gcl, Glyoxylate carboligase, Escherichia coli

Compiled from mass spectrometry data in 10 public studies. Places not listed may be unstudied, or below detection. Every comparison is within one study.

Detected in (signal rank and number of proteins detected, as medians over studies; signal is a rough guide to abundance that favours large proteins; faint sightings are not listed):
- cultured cells: no. 1400 of 2600 (5 studies, 140 to 2000)

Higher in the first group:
- lon E240K suppressor vs rnpA49 parent, both at 30 C, in Escherichia coli K-12 MG1655 cultures: 1.8x (n=2)
- lon E240K suppressor vs rnpA49 parent, both at 40 C, in Escherichia coli K-12 MG1655 cultures: 1.5x (n=2)
- 5x rnpA49 amplification vs rnpA49 parent, both at 30 C, in Escherichia coli K-12 MG1655 cultures: 2.7x (n=2)
- 5x rnpA49 amplification vs rnpA49 parent, both at 40 C, in Escherichia coli K-12 MG1655 cultures: 2.3x (n=2)
- Resc4 expression vs natural metC expression, in soluble fraction of E. coli delta metC cells grown in minimal medium to stationary phase: quantified only in Resc4 soluble (n=3)

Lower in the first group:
- fur deletion vs wild type, aerobic growth, in Escherichia coli K-12 MG1655 cells grown in MOPS glucose minimal medium: 11x (n=3)
- aerobic vs anaerobic growth, wild type, in Escherichia coli K-12 MG1655 cells grown in MOPS glucose minimal medium: 3.5x (n=3)
- tolC ybjP double deletion vs wild type, exponential phase, in Escherichia coli BW25113 cells grown in Mueller Hinton broth, exponential phase: quantified only in WT exponential (n=3)
- tsp deletion vs wild type, in Escherichia coli K-12 MG1655 cells in late stationary phase LB culture: 1.7x (n=3)

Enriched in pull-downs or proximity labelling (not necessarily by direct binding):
- probe A-PM-P2 50 µM vs DMSO, in probe-labelled Escherichia coli K-12 cells, avidin pull-down: 4.9x (n=4)